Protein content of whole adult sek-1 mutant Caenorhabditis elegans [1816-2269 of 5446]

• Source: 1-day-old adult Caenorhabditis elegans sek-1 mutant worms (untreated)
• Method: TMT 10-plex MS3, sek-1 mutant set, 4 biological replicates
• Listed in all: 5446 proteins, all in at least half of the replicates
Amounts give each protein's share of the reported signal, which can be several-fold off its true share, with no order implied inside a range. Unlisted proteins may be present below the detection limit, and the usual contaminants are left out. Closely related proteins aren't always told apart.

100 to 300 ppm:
• 3E324 WD repeat-containing protein 55
• 5N226 Putative low density lipoprotein receptor associated protein (37.4 kD)
• aak-2 5'-AMP-activated protein kinase catalytic subunit alpha-2
• aakg-2 AMP-Activated protein Kinase Gamma subunit
• acl-14 ACyLtransferase-like
• acl-2 Putative 1-acyl-sn-glycerol-3-phosphate acyltransferase acl-2
• acl-7 ACyLtransferase-like
• acly-2 ATP-citrate synthase
• acs-1 Fatty Acid CoA Synthetase family
• acs-10 Fatty Acid CoA Synthetase family
• afd-1 AFaDin (Actin filament binding protein) homolog
• aka-1 A Kinase Anchor protein
• aly-1 Ref/ALY RNA export adaptor family
• aos-1 SUMO-activating enzyme subunit aos-1
• apm-1 AdaPtin, Mu/medium chain (Clathrin associated complex)
• arrd-14 ARRestin Domain protein
• arx-3 ARp2/3 compleX component
• asg-1 Probable ATP synthase subunit g 1, mitochondrial
• asns-2 Asparagine synthetase
• asp-13 ASpartyl Protease
• asp-2 ASpartyl Protease
• atgp-2 Amino acid Transporter GlycoProtein subunit
• B0024.10 TUG ubiquitin-like domain-containing protein
• B0379.1 Uncharacterized protein
• B0495.5 Uncharacterized protein B0495.5
• baf-1 Barrier-to-autointegration factor 1
• bath-40 BTB and MATH domain-containing protein 40
• blos-2 Biogenesis of lysosome-related organelles complex 1 subunit 2
• btf-1 BTAF (TBP-associated factor) homolog
• C01F1.1 Transcription initiation factor IIF subunit alpha
• C01G10.9 Methylthioribose-1-phosphate isomerase
• C04G2.9 Nematode Specific Peptide family
• C06A6.4 Aminoacylase
• C07H6.4 U2 snRNP-associated SURP motif-containing protein
• C08B6.8 Probable oligoribonuclease
• C11D2.4 Queuosine 5'-phosphate N-glycosylase/hydrolase
• C12D12.1 IgGFc_binding domain-containing protein
• C16C10.2 Probable U3 small nucleolar RNA-associated protein 11
• C17G10.2 Cns1/TTC4 wheel domain-containing protein
• C18E9.2 Translocation protein SEC62
• C23H3.2 DUF3810 domain-containing protein
• C25A1.1 FAM192A/Fyv6 N-terminal domain-containing protein
• C27F2.10 PCI domain-containing protein 2 homolog
• C28G1.5 RING-type domain-containing protein
• C30F12.5 AbLIM_anchor domain-containing protein
• C34C12.6 CRAL-TRIO domain-containing protein C34C12.6
• C35D10.6 NADP-dependent oxidoreductase domain-containing protein
• C36B7.6 Cleft lip and palate transmembrane protein 1 homolog
• C39D10.8 DUF4440 domain-containing protein
• C44B7.7 gamma-glutamylcyclotransferase
• C45B2.2 Neuropeptide-Like Protein
• C46F11.4 RNA helicase
• C47B2.2 Phosphoribosyltransferase domain-containing protein
• C48B4.10 Uncharacterized protein C48B4.10
• C49H3.3 UPF0642 protein YBL028C
• C53D6.7 Galectin
• cas-2 Adenylyl cyclase-associated protein
• CD4.3 Small ribosomal subunit protein uS10 domain-containing protein
• cdc-48.3 ATPase family protein 2 homolog
• cdc-73 Cell division cycle protein 73
• cdd-1 Cytidine deaminase
• cdr-2 CaDmium Responsive
• cec-1 Chromo domain-containing protein cec-1
• cee-1 Conserved Edge Expressed protein
• CELE_D1081.7 HTH OST-type domain-containing protein
• CELE_D2023.6 ABC1 atypical kinase-like domain-containing protein
• CELE_D2030.7 C2H2-type domain-containing protein
• CELE_F07A11.4 Ubiquitin carboxyl-terminal hydrolase
• CELE_F07A11.5 Ribokinase
• CELE_F09C8.1 Triacylglycerol lipase
• CELE_F10C1.9 Lamin
• CELE_F12F6.1 BEN domain-containing protein
• CELE_F15E6.6 Xanthine dehydrogenase
• CELE_F22G12.5 PH domain-containing protein
• CELE_F25E2.2 Abnormal cell migration protein 18-like fibronectin type I domain-containing protein
• CELE_F25G6.9 Signal recognition particle 14 kDa protein
• CELE_F25H8.1 tRNA (guanine(9)-N(1))-methyltransferase
• CELE_F27C1.6 Small-subunit processome
• CELE_F32A7.4 Methyltransferase-like protein 17, mitochondrial
• CELE_F33H2.6 Regulator of microtubule dynamics protein 1
• CELE_F36A2.2 tRNA-dihydrouridine(16/17) synthase [NAD(P)(+)]
• CELE_F36A2.7 Cytochrome c oxidase subunit 4
• CELE_F38B6.4 Trifunctional purine biosynthetic protein adenosine-3
• CELE_F39H12.3 RIIa domain-containing protein
• CELE_F44E2.10 Malectin domain-containing protein
• CELE_F45H10.3 NADH dehydrogenase [ubiquinone] 1 alpha subcomplex subunit 7
• CELE_F53B3.6 RNA-binding protein 6
• CELE_F53F1.2 NADP-dependent oxidoreductase domain-containing protein
• CELE_F55B11.3 DUF19 domain-containing protein
• CELE_F55D12.2 CRAL-TRIO domain-containing protein
• CELE_F56A8.9 CAB39 protein
• CELE_F56B3.11 Mitochondrial import inner membrane translocase subunit Tim21
• CELE_F56C9.6 ZM domain-containing protein
• CELE_F58G11.3 HTH OST-type domain-containing protein
• CELE_H28G03.2 WW domain-binding protein 11
• CELE_JC8.2 WD_REPEATS_REGION domain-containing protein
• CELE_K02B7.3 DUF148 domain-containing protein
• CELE_K06G5.1 VWFA domain-containing protein
• CELE_K09A9.6 Aspartyl/asparaginy/proline hydroxylase domain-containing protein
• CELE_K10C3.5 Elongation factor-like 1
• CELE_M116.5 Calponin homology domain-containing protein
• CELE_M4.1 FHA domain-containing protein
• CELE_R04F11.3 DNA polymerase delta subunit 3
• CELE_R08E3.1 EGF-like domain-containing protein
• CELE_R119.3 DeHydrogenases, Short chain
• CELE_R11H6.4 Shugoshin_C domain-containing protein
• CELE_R166.2 Cleft lip and palate transmembrane protein 1 homolog
• CELE_T01B7.5 Sas10 C-terminal domain-containing protein
• CELE_T04G9.4 L-aminoadipate-semialdehyde dehydrogenase-phosphopantetheinyl transferase
• CELE_T06E6.1 WD repeat-containing protein 74
• CELE_T08B6.4 Endo/exonuclease/phosphatase domain-containing protein
• CELE_T09B4.5 Uncharacterized protein
• CELE_T12A2.1 Uncharacterized protein
• CELE_T13C2.6 EGF-like domain-containing protein
• CELE_T13H5.4 Matrin-type domain-containing protein
• CELE_T13H5.8 Lipid scramblase CLPTM1L
• CELE_T14B4.1 tRNA/rRNA methyltransferase SpoU type domain-containing protein
• CELE_T20G5.9 Partner of Y14 and mago
• CELE_T21B10.3 THO complex subunit 2
• CELE_T23G7.3 G-patch domain-containing protein
• CELE_T24B8.4 WH2 domain-containing protein
• CELE_W06E11.1 RNB domain-containing protein
• CELE_W07G4.3 Protein kinase domain-containing protein
• CELE_W08F4.3 Sigma non-opioid intracellular receptor 1
• CELE_W09C5.1 Ribosome biogenesis protein NSA2 homolog
• CELE_W09D10.1 Arf-GAP domain-containing protein
• CELE_Y105E8A.25 DH domain-containing protein
• CELE_Y110A7A.9 WD repeat-containing protein 11
• CELE_Y111B2A.3 Helicase sen1
• CELE_Y116A8C.30 NADH dehydrogenase [ubiquinone] 1 alpha subcomplex subunit 12
• CELE_Y23H5B.6 RNA helicase
• CELE_Y39A3CL.4 TLDc domain-containing protein
• CELE_Y41E3.1 Sulfatase domain-containing protein
• CELE_Y44E3A.4 SH3 domain-containing protein
• CELE_Y44E3A.6 FHA domain-containing protein
• CELE_Y45G5AM.7 Cilia- and flagella-associated protein 157
• CELE_Y47G6A.18 Golgi phosphoprotein 3 homolog sauron
• CELE_Y47G6A.19 Zinc carboxypeptidase A 1
• CELE_Y48B6A.13 Diphosphomevalonate decarboxylase
• CELE_Y48E1B.2 G domain-containing protein
• CELE_Y49E10.21 RAD50-interacting protein 1
• CELE_Y50D4C.3 Survival of motor neuron-related-splicing factor 30
• CELE_Y53G8AR.9 C3H1-type domain-containing protein
• CELE_Y54F10AR.1 Phosphatidylinositol transfer protein N-terminal domain-containing protein
• CELE_Y54G11A.1 PKD_channel domain-containing protein
• CELE_Y56A3A.7 Homeobox protein cut-like
• CELE_Y59E9AL.2 Nematode Specific Peptide family
• CELE_Y69E1A.5 Phosphatidylethanolamine-binding protein
• CELE_Y75B8A.7 U3 small nucleolar ribonucleoprotein protein MPP10
• CELE_Y97E10AR.6 BSD domain-containing protein
• CELE_ZK105.1 T20D4.11-like domain-containing protein
• CELE_ZK1321.4 PDZ domain-containing protein
• CELE_ZK185.3 Glycine N-acyltransferase-like protein
• CELE_ZK265.3 Nematode Specific Peptide family
• CELE_ZK430.7 DDB1- and CUL4-associated factor 13
• CELE_ZK822.2 SXP/RAL-2 family protein Ani s 5-like cation-binding domain-containing protein
• cgr-1 CRAL/TRIO and GOLD domain suppressor of activated Ras
• clec-65 C-type LECtin
• clic-1 Clathrin light chain
• cogc-6 Conserved oligomeric Golgi complex subunit 6
• col-181 COLlagen
• col-20 COLlagen
• coq-6 Ubiquinone biosynthesis monooxygenase COQ6, mitochondrial
• cpb-3 Cytoplasmic polyadenylation element-binding protein 3
• cpf-2 Cleavage and Polyadenylation Factor
• cpi-2 Cystatin cpi-2
• cpn-4 Calponin-homology (CH) domain-containing protein
• cpz-1 Cathepsin Z-1
• cpz-2 CathePsin Z
• csn-6 COP-9 SigNalosome subunit
• cul-5 Cullin-5
• cwc-15 Spliceosome-associated protein CWC15 homolog
• cyk-4 CYtoKinesis defect
• cyn-1 Peptidyl-prolyl cis-trans isomerase 1
• cyn-12 Peptidyl-prolyl cis-trans isomerase
• cyn-6 Peptidyl-prolyl cis-trans isomerase 6
• cyp-31a2 CYtochrome P450 family
• cytb-5.2 YTochrome B
• D2005.3 Uncharacterized protein D2005.3
• dab-1 DAB (Drosophila disabled) homolog
• dap-3 Mammalian cell Death Associated Protein related
• dcap-2 m7GpppN-mRNA hydrolase dcap-2
• ddi-1 Protein DDI1 homolog 1
• del-6 DEgenerin Like
• dhfr-1 Putative dihydrofolate reductase
• dhp-1 Dihydropyrimidinase 1
• dhps-1 Deoxyhypusine synthase
• dhs-20 DeHydrogenases, Short chain
• dhs-21 L-xylulose reductase
• dhs-22 DeHydrogenases, Short chain
• dhs-24 DeHydrogenases, Short chain
• dhs-9 DeHydrogenases, Short chain
• div-1 DNA polymerase alpha subunit B
• dlc-1 Dynein light chain 1, cytoplasmic
• dnc-2 Probable dynactin subunit 2
• dnj-2 DnaJ homolog dnj-2
• dnj-27 DNaJ domain (Prokaryotic heat shock protein)
• dod-19 Downstream Of DAF-16 (Regulated by DAF-16)
• dpy-11 DumPY: shorter than wild-type
• dpy-28 Condensin complex subunit 1
• dut-1 DeoxyUTPase
• dylt-1 DYnein Light chain (Tctex type)
• ech-2 Enoyl-CoA Hydratase
• edc-3 Yeast Enhancer of DeCapping homolog
• eef-1B.1 Probable elongation factor 1-beta/1-delta 1
• egg-1 LDL receptor repeat-containing protein egg-1
• ego-1 Enhancer of Glp-One (Glp-1)
• eif-2bdelta Eukaryotic Initiation Factor
• eif-2d Eukaryotic Initiation Factor
• eif-6 Eukaryotic translation initiation factor 6
• elc-1 ELongin C
• elpc-4 Elongator complex protein 4
• emc-3 ER membrane protein complex subunit 3
• emr-1 Emerin homolog 1
• ent-2 Equilibrative Nucleoside Transporter
• eppl-1 Ethanolamine-phosphate phospho-lyase homolog 1
• eri-1 3'-5' exonuclease eri-1
• erl-1 Erlin
• exoc-7 EXOCyst component
• exos-7 EXOSome (Multiexonuclease complex) component
• F25B5.6 Putative folylpolyglutamate synthase
• F26E4.3 Uncharacterized peptidase C1-like protein F26E4.3
• F37A4.1 Uncharacterized protein F37A4.1
• F37F2.2 Probable signal recognition particle 19 kDa protein
• F42H10.3 LIM and SH3 domain protein F42H10.3
• F44B9.8 Probable replication factor C subunit 5
• faah-4 Monoglyceride lipase faah-4
• fat-2 Delta(12) fatty acid desaturase fat-2
• fkb-1 Peptidylprolyl isomerase
• fkb-4 Peptidylprolyl isomerase
• flad-1 Probable FAD synthase
• frl-1 FRL (Formin Related gene in Leukocytes) homolog
• fut-8 Alpha-(1,6)-fucosyltransferase
• garr-1 Probable H/ACA ribonucleoprotein complex subunit 1-like protein
• gck-1 Germinal center kinase 1
• gcs-1 Glutamate--cysteine ligase
• gcsh-1 Glycine cleavage system H protein
• gex-2 Cytoplasmic FMR1-interacting protein homolog
• gfat-1 Glutamine-Fructose 6-phosphate AminoTransferase homolog
• gld-2 Poly(A) RNA polymerase gld-2
• grld-1 Glutamate Receptor Level Decreased
• gst-1 Glutathione S-transferase P
• gst-20 Glutathione S-Transferase
• gst-28 Glutathione S-Transferase
• gstk-1 Glutathione S-transferase kappa 1
• gta-1 Probable 4-aminobutyrate aminotransferase, mitochondrial
• haao-1 3-hydroxyanthranilate 3,4-dioxygenase
• hacd-1 Hydroxy-Acyl-CoA Dehydrogenase
• hat-1 Histone AcetylTransferase
• heh-1 Putative protein heh-1
• hgap-1 Heterodimeric GTPase Activating Protein subunit
• hil-4 Histone H1.4
• him-10 Kinetochore protein Nuf2 homolog
• his-48 Probable histone H2B 4
• hmg-3 FACT complex subunit ssrp1-B
• hpo-18 ATP synthase subunit epsilon, mitochondrial
• hpo-31 CCA tRNA nucleotidyltransferase 1, mitochondrial
• hpo-8 Very-long-chain (3R)-3-hydroxyacyl-CoA dehydratase hpo-8
• hrg-7 Aspartic protease 10
• hsp-12.2 Heat shock protein Hsp-12.2
• htp-3 Him-Three Paralog
• htz-1 Histone H2A.V
• hum-8 Heavy chain, Unconventional Myosin
• hxk-1 Phosphotransferase
• icd-2 Nascent polypeptide-associated complex subunit alpha
• ife-3 Eukaryotic translation initiation factor 4E-3
• ima-3 Importin subunit alpha-3
• imb-2 IMportin Beta family
• inst-1 INtegrator complex SubuniT 1 homolog
• jhdm-1 JmjC domain-containing histone demethylation protein 1
• K02C4.3 Probable ubiquitin carboxyl-terminal hydrolase K02C4.3
• K11H12.1 Putative bolA-like protein K11H12.1
• kgb-1 GLH-binding kinase 1
• kin-10 Casein kinase II subunit beta
• kin-29 Serine/threonine-protein kinase kin-29
• kin-3 Casein kinase II subunit alpha
• kmo-1 Kynurenine 3-monooxygenase
• knl-3 Kinetochore NuLl
• laat-1 Lysosomal amino acid transporter 1
• lec-10 Galectin
• lec-9 Galectin
• let-630 Small ribosomal subunit protein mS39
• let-70 Ubiquitin-conjugating enzyme E2 2
• lin-33 Ras-associating domain-containing protein
• lin-53 Probable histone-binding protein lin-53
• lis-1 Lissencephaly-1 homolog
• lmd-3 LysM Domain (Peptidoglycan binding) protein
• lmp-1 LAMP family protein lmp-1
• lnkn-1 Protein linkin
• lntl-1 LIN-24 (Twenty-four) Like
• lpd-2 LiPid Depleted
• lsm-4 Probable U6 snRNA-associated Sm-like protein LSm4
• lsm-7 LSM Sm-like protein
• lst-4 Sorting nexin lst-4
• luc-7L LUC7-related splicing factor homolog
• mans-2 Mannosyl-oligosaccharide 1,2-alpha-mannosidase mans-2
• map-2 Methionine aminopeptidase 2
• maph-1.3 Microtubule-Associated Protein Homolog
• mat-1 Cell division cycle protein 27 homolog
• mel-46 ATP-dependent RNA helicase
• metl-1 tRNA (guanine-N(7)-)-methyltransferase
• mig-22 Chondroitin sulfate synthase mig-22
• mlp-1 MLP/CRP family (Muscle LIM Protein/Cysteine-rich Protein)
• mmaa-1 Methylmalonic aciduria type A homolog, mitochondrial
• mms-19 Yeast MMS related
• moag-4 Modifier of protein aggregation 4
• morc-1 ATPase morc-1
• mppb-1 Mitochondrial-processing peptidase subunit beta
• mpst-1 Putative thiosulfate sulfurtransferase mpst-1
• mpst-6 MercaptoPyruvate SulfurTransferase homolog
• mrp-7 Multidrug resistance protein mrp-7
• mrpl-22 Mitochondrial Ribosomal Protein, Large
• msh-2 MSH (MutS Homolog) family
• mtm-3 Phosphatidylinositol-3,5-bisphosphate 3-phosphatase MTMR3
• ndx-6 Putative nudix hydrolase 6
• ndx-7 Putative nudix hydrolase 7
• nlp-24 Neuropeptide-Like Protein
• nova-1 NOVA kh (KH) homology domain homolog
• npp-24 Protein npp-24
• nstp-4 UDP-N-acetylglucosamine/UDP-N-acetylgalactosamine transporter nstp-4
• ntl-4 NOT-Like (Yeast CCR4/NOT complex component)
• nuc-1 Deoxyribonuclease-2
• nuo-3 NADH Ubiquinone Oxidoreductase
• ostd-1 Dolichyl-diphosphooligosaccharide--protein glycosyltransferase subunit 2
• pad-1 Protein pad-1
• paic-1 Probable multifunctional protein ADE2
• parn-2 PARN (Poly(A)-specific RiboNuclease) homolog
• pbrm-1 PolyBRoMo domain containing
• pbs-6 Proteasome subunit beta type-1
• pcf-11 Polyadenylation and cleavage factor homolog 11
• pdcd-2 PDCD (Mammalian ProgrammeD Cell Death protein) homolog
• pezo-1 Piezo-type mechanosensitive ion channel component 1
• pfd-3 Probable prefoldin subunit 3
• pfn-3 Profilin-3
• phm-2 Pharyngeal muscle protein 2
• piit-1 Protease Inhibitor I2 (Two)
• pitr-1 Phosphate transporter
• pld-1 phospholipase D
• pno-1 RNA-binding protein pno-1
• pola-1 DNA polymerase
• ppm-2 Probable protein phosphatase 2C T23F11.1
• pptr-1 Serine/threonine-protein phosphatase 2A regulatory subunit pptr-1
• pqn-24 Prion-like-(Q/N-rich)-domain-bearing protein
• pri-1 DNA primase small subunit
• prmt-7 Protein arginine N-methyltransferase 7
• prx-3 PeRoXisome assembly factor
• ptc-1 Protein patched homolog 1
• puf-5 Pumilio domain-containing protein 5
• R05D3.9/R05D3.10 Uncharacterized protein R05D3.9
• R144.12 Uncharacterized protein R144.12
• R151.8A R151.8A protein
• rab-14 RAB family
• rab-6.2 Ras-related protein rab-6.2
• rabn-5 RABaptiN (Rab effector)
• rad-23 UV excision repair protein RAD23
• rap-1 Ras-related protein Rap-1
• ras-2 GTP binding protein
• rbm-22 RNA Binding Motif protein homolog
• rbm-5 RNA Binding Motif protein homolog
• rhi-1 Probable rho GDP-dissociation inhibitor
• rhr-1 RH (Rhesus) antigen Related
• ric-8 Chaperone ric-8
• riok-1 Serine/threonine-protein kinase RIO1
• rmd-3 Regulator of Microtubule Dynamics
• rme-2 Receptor Mediated Endocytosis
• rnp-2 RNP (RRM RNA binding domain) containing
• rnp-3 RNP (RRM RNA binding domain) containing
• rnp-7 RNP (RRM RNA binding domain) containing
• rsks-1 Ribosomal protein S6 kinase beta
• rsl-24D1 Probable ribosome biogenesis protein RLP24
• rsp-4 Probable splicing factor, arginine/serine-rich 4
• rsr-1 SR protein related
• rtfo-1 RNA polymerase-associated protein RTF1 homolog
• sahd-1 Deoxynucleoside triphosphate triphosphohydrolase sahd-1
• scc-3 Cohesin subunit scc-3
• sec-31 Yeast SEC homolog
• sec-8 Exocyst complex component 4
• sel-11 E3 ubiquitin-protein ligase hrd-1
• sel-5 Serine/threonine-protein kinase sel-5
• sftb-2 Splicing Factor ThreeB (3b) Subunit homolog
• skpo-1 Peroxidase skpo-1
• skr-1 Skp1-related protein
• skr-3 Skp1-related protein
• skr-4 SKp1 Related (Ubiquitin ligase complex component)
• skr-7 Skp1-related protein
• slc-25a21 SLC (SoLute Carrier) homolog
• sluh-7 Pre-mRNA-splicing factor SLU7
• smc-5 Structural maintenance of chromosomes protein 5
• smg-6 Suppressor with Morphological effect on Genitalia
• smgl-1 Neuroblastoma-amplified sequence
• smr-1 SMN (Survival of Motor Neuron protein) Related
• snap-1 SNAP (Soluble NSF Attachment Protein) homolog
• snr-6 Probable small nuclear ribonucleoprotein E
• soap-1 Sorting Of Apical Proteins
• soc-2 Leucine-rich repeat protein soc-2
• sod-2 Superoxide dismutase [Mn] 1, mitochondrial
• spas-1 Spastin homolog
• spcs-3 Signal peptidase complex subunit 3
• spe-15 Myosin motor domain-containing protein
• spk-1 Serine/threonine-protein kinase spk-1
• sptl-2 Serine palmitoyltransferase 2
• src-1 Tyrosine protein-kinase src-1
• stam-1 Signal transducing adapter molecule 1
• sth-1 Novel protein
• stip-1 Septin and tuftelin-interacting protein 1 homolog
• sup-1 Protein SUP-1
• sup-26 SUPpressor
• swsn-3 SWI/SNF nucleosome remodeling complex component
• sym-1 SYM-1 protein
• syp-4 Synaptonemal complex protein 4
• szy-20 Suppressor of ZYg-1
• T03F6.3 Glucosamine-6-phosphate deaminase
• T19C3.3 Uncharacterized protein T19C3.3
• tat-5 Probable phospholipid-transporting ATPase tat-5
• tbcb-1 Tubulin-specific chaperone B
• tep-1 TEP (ThiolEster containing Protein)
• thoc-1 THO Complex (Transcription factor/nuclear export) subunit
• thoc-5 THO Complex (Transcription factor/nuclear export) subunit
• tns-1 Tensin homolog
• toca-1 Transducer of Cdc42-dependent actin assembly protein 1 homolog
• tofu-1 Schlafen-like protein 1
• tpst-1 Protein-tyrosine sulfotransferase A
• trap-1 TRanslocon-Associated Protein
• trpp-4 TRansport Protein Particle
• trpp-6 TRansport Protein Particle
• ttll-12 Tubulin--tyrosine ligase-like protein 12
• ttr-24 TransThyretin-Related family domain
• tyr-4 TYRosinase
• ubc-13 Ubiquitin-conjugating enzyme E2 13
• ubc-15 UBiquitin Conjugating enzyme
• ubxn-1 UBX domain-containing protein 1
• ufd-3 Ubiquitin fusion degradation protein 3 homolog
• ugt-23 UDP-glucuronosyltransferase
• ugt-26 UDP-glucuronosyltransferase
• ugt-65 UDP-glucuronosyltransferase
• unc-11 Phosphatidylinositol-binding clathrin assembly protein unc-11
• unc-64 Syntaxin-1A homolog
• unc-94 Tropomodulin
• unc-96 CRE-UNC-96 protein
• vha-1 V-type proton ATPase 16 kDa proteolipid subunit c 1
• vms-1 tRNA endonuclease vms-1
• vps-16 Vacuolar protein sorting-associated protein 16 homolog
• vps-24 Related to yeast Vacuolar Protein Sorting factor
• vps-28 Vacuolar protein sorting-associated protein 28 homolog
• wip-1 Wiskott-Aldrich syndrome protein (WASP)-Interacting Protein and gene assignment
• wwp-1 E3 ubiquitin-protein ligase wwp-1
• Y43F8C.13 Nucleoside hydrolase
• Y45G12B.2 Zinc finger protein-like 1 homolog
• zig-11 2 (Zwei) IG domain protein
• ZK1073.1 Uncharacterized protein ZK1073.1
• ZK512.4 Signal recognition particle 9 kDa protein
• ZK512.7 Uncharacterized protein ZK512.7
• ZK632.4 Probable mannose-6-phosphate isomerase
• ZK688.5 Uncharacterized protein ZK688.5